== TG 18:0_16:0_18:1 ==

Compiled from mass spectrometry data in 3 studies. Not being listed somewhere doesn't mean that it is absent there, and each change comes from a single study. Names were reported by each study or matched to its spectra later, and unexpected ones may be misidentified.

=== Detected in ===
adipocyte spheroids (Homo sapiens)  1 study
liver (Mus musculus)  1 study
bone marrow-derived macrophages (Mus musculus)  1 study

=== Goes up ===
bone marrow-derived macrophages from mice; LPS plus IFNγ vs untreated: 12x (n=4)
liver of chow-fed mice; hepatocyte-specific Fitm2 knockout vs floxed control: 2x (n=5)